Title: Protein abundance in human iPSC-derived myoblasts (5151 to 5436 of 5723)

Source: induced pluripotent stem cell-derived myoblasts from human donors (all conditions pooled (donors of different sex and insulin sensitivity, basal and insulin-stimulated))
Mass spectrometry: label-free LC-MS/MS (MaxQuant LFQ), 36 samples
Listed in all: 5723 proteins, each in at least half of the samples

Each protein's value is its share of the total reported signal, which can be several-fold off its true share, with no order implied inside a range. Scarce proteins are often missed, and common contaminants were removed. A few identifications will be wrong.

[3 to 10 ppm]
ABAT [P80404]; ABCC4 [O15439]; ABHD4 [Q8TB40]; ABT1 [Q9ULW3]; ACADS [P16219]; ACP6 [Q9NPH0]; ADAM15 [Q13444]; AFTPH [Q6ULP2]; AGA [P20933]; AGAP3 [Q96P47]; AGTPBP1 [Q9UPW5]; AKAP10 [O43572]; AKT3 [Q9Y243]; ALDH1L2 [Q3SY69]; ALG5 [Q9Y673]; ALS2 [Q96Q42]; AP5Z1 [O43299]; APOBEC2 [Q9Y235]; ARAP3 [Q8WWN8]; ARG2 [P78540]; AUH [Q13825].
AVEN [Q9NQS1]; B1AN89; B4GALT7 [Q9UBV7]; BAG5 [Q9UL15]; BAK1 [Q16611]; BDH1 [Q02338]; BICRA [Q9NZM4]; BLM [P54132]; BLOC1S1 [P78537]; BNIP2 [Q12982]; BOLA1 [Q9Y3E2]; BRD1 [O95696]; BTD [P43251]; BUB1B [O60566]; C19orf47 [Q8N9M1]; C5orf24 [Q7Z6I8]; CACHD1 [Q5VU97]; CACNA2D1 [P54289]; CARNMT1 [Q8N4J0]; CASP4 [P49662]; CASP9 [P55211].
CCDC117 [Q8IWD4]; CCNDBP1 [O95273]; CDC27 [P30260]; CDC42EP2 [O14613]; CDC42EP4 [Q9H3Q1]; CDKN1A [P38936]; CENPC [Q03188]; CEP112 [Q8N8E3]; CEP55 [Q53EZ4]; CETN3 [O15182]; CHAF1A [Q13111]; CHAF1B [Q13112]; CHPF [Q8IZ52]; CHTF18 [Q8WVB6]; CNOT4 [O95628]; CNTNAP3/CNTNAP3B [Q9BZ76]; COG8 [Q96MW5]; COL6A3 [P12111]; COMMD7 [Q86VX2]; COQ6 [Q9Y2Z9]; CORO1A [P31146].
CRTC2 [Q53ET0]; CTU1 [Q7Z7A3]; CWF19L2 [Q2TBE0]; DAAM2 [Q86T65]; DDX28 [Q9NUL7]; DENND6A [Q8IWF6]; DIPK2A [Q8NDZ4]; DNAH1 [Q9P2D7]; DOCK4 [Q8N1I0]; DTX2 [Q86UW9]; EEF1A2 [Q05639]; ELF1 [P32519]; ELP5 [Q8TE02]; EPHB4 [P54760]; EVI5 [O60447]; FAM32A [Q9Y421]; FAM83H [Q6ZRV2]; FARP2 [O94887]; FBXO3 [Q9UK99]; FCHSD2 [O94868]; FREM2 [Q5SZK8].
FUNDC2 [Q9BWH2]; FXYD5 [Q96DB9]; FXYD6 [Q9H0Q3]; GAB1 [Q13480]; GDE1 [Q9NZC3]; GEMIN2 [O14893]; GGT5 [P36269]; GLI3 [P10071]; GLRX2 [Q9NS18]; GMEB1 [Q9Y692]; GNB1L [Q9BYB4]; GNL3L [Q9NVN8]; GOLPH3L [Q9H4A5]; GORASP1 [Q9BQQ3]; GPN2 [Q9H9Y4]; GPR89B/GPR89A [P0CG08]; GRB10 [Q13322]; GSTCD [Q8NEC7]; GSTM4 [Q03013]; GTF2H4 [Q92759]; HAUS7 [Q99871].
HDAC3 [O15379]; HEATR6 [Q6AI08]; HECTD4 [Q9Y4D8]; HELLS [Q9NRZ9]; HMCES [Q96FZ2]; HSCB [Q8IWL3]; HUS1 [O60921]; IFT140 [Q96RY7]; INTS10 [Q9NVR2]; IRS1 [P35568]; ITPR2 [Q14571]; JPH1 [Q9HDC5]; JPH2 [Q9BR39]; KATNAL1 [Q9BW62]; KSR1 [Q8IVT5]; KYNU [Q16719]; L2HGDH [Q9H9P8]; LIG4 [P49917]; LOXL4 [Q96JB6]; LPCAT2 [Q7L5N7]; LPCAT3 [Q6P1A2].
LRIG2 [O94898]; LRRC42 [Q9Y546]; MAP3K4 [Q9Y6R4]; MBLAC2 [Q68D91]; MED31 [Q9Y3C7]; MFN1 [Q8IWA4]; MIDEAS [Q6PJG2]; MKLN1 [Q9UL63]; MORC2 [Q9Y6X9]; MPC2 [O95563]; MTIF2 [P46199]; MTNAP1 [Q9BSJ5]; MYCBP2 [O75592]; NACC1 [Q96RE7]; NAT9 [Q9BTE0]; NCAPD3 [P42695]; NCBP2AS2 [Q69YL0]; NCOA2 [Q15596]; NEPRO [Q6NW34]; NHEJ1 [Q9H9Q4]; NHSL1 [Q5SYE7].
NPR3 [P17342]; NSD3 [Q9BZ95]; NUP42 [O15504]; OAS3 [Q9Y6K5]; OLFML2A [Q68BL7]; ORC5 [O43913]; OSBPL2 [Q9H1P3]; OSGEPL1 [Q9H4B0]; PAXX [Q9BUH6]; PEAK1 [Q9H792]; PEDS1 [A5PLL7]; PGM5 [Q15124]; PGS1 [Q32NB8]; PHKB [Q93100]; PHLDB2 [Q86SQ0]; PKD2 [Q13563]; PKNOX1 [P55347]; PLXDC2 [Q6UX71]; PMF1 [Q6P1K2]; POGK [Q9P215]; POLA1 [P09884].
POLR1F [Q3B726]; POLR3B [Q9NW08]; POLR3E [Q9NVU0]; POP4 [O95707]; POP7 [O75817]; PPP3CB [P16298]; PPP4R3B [Q5MIZ7]; PRMT6 [Q96LA8]; PRPF18 [Q99633]; PRTG [Q2VWP7]; PTGR3 [Q8N4Q0]; PTPRA [P18433]; PTPRJ [Q12913]; PTX3 [P26022]; PXK [Q7Z7A4]; QRSL1 [Q9H0R6]; RAB33B [Q9H082]; RAB4B [P61018]; RARRES2 [Q99969]; RASA2 [Q15283]; RASAL2 [Q9UJF2].
RASIP1 [Q5U651]; RBMX2 [Q9Y388]; RBSN [Q9H1K0]; RERE [Q9P2R6]; RETREG2 [Q8NC44]; RNF121 [Q9H920]; RNF170 [Q96K19]; RPAP2 [Q8IXW5]; RPF1 [Q9H9Y2]; RRAD [P55042]; RRP36 [Q96EU6]; RUNX1 [Q01196]; SAMD4B [Q5PRF9]; SCAPER [Q9BY12]; SCML2 [Q9UQR0]; SCRN3 [Q0VDG4]; SDC1 [P18827]; SDSL [Q96GA7]; SELENOM [Q8WWX9]; SEMA3C [Q99985]; SEMA4C [Q9C0C4].
SENP1 [Q9P0U3]; SEPHS2 [Q99611]; SESN2 [P58004]; SETD1A [O15047]; SETDB1 [Q15047]; SGCD [Q92629]; SGF29 [Q96ES7]; SHFL [Q9NUL5]; SHOC2 [Q9UQ13]; SIKE1 [Q9BRV8]; SLC12A7 [Q9Y666]; SLC1A4 [P43007]; SLC31A1 [O15431]; SLC67A1 [Q96BI1]; SLC9A6 [Q92581]; SMCR8 [Q8TEV9]; SMIM20 [Q8N5G0]; SNIP1 [Q8TAD8]; SNRNP27 [Q8WVK2]; SNX24 [Q9Y343]; SNX30 [Q5VWJ9].
SPAST [Q9UBP0]; SPINT1 [O43278]; SRPK2 [P78362]; SRR [Q9GZT4]; STAP2 [Q9UGK3]; STK25 [O00506]; STK38L [Q9Y2H1]; STS [P08842]; SZRD1 [Q7Z422]; TAB2 [Q9NYJ8]; TAF2 [Q6P1X5]; TAF6L [Q9Y6J9]; TAOK2 [Q9UL54]; TAP1 [Q03518]; TAPBP [O15533]; TBC1D2B [Q9UPU7]; TDRKH [Q9Y2W6]; THEM6 [Q8WUY1]; TIMELESS [Q9UNS1]; TMEM120A [Q9BXJ8]; TMEM165 [Q9HC07].
TMEM237 [Q96Q45]; TMEM259 [Q4ZIN3]; TNIP1 [Q15025]; TONSL [Q96HA7]; TRIM38 [O00635]; TRIM54 [Q9BYV2]; TTC13 [Q8NBP0]; TTPAL [Q9BTX7]; TTYH3 [Q9C0H2]; TYW5 [A2RUC4]; UBE2R2 [Q712K3]; UBP1 [Q9NZI7]; UIMC1 [Q96RL1]; UQCC6 [Q69YU5]; USP3 [Q9Y6I4]; USP32 [Q8NFA0]; USP34 [Q70CQ2]; USP36 [Q9P275]; VMA12 [Q8N511]; WASHC2C [Q9Y4E1]; WASHC3 [Q9Y3C0].
WDR45B [Q5MNZ6]; WDR83 [Q9BRX9]; WWC2 [Q6AWC2]; WWTR1 [Q9GZV5]; XPO6 [Q96QU8]; YEATS2 [Q9ULM3]; YJU2 [Q9BW85]; ZBTB9 [Q96C00]; ZFP36L2 [P47974]; ZHX2 [Q9Y6X8]; ZMYND11 [Q15326]; ZNF428 [Q96B54]; ZSCAN18 [Q8TBC5].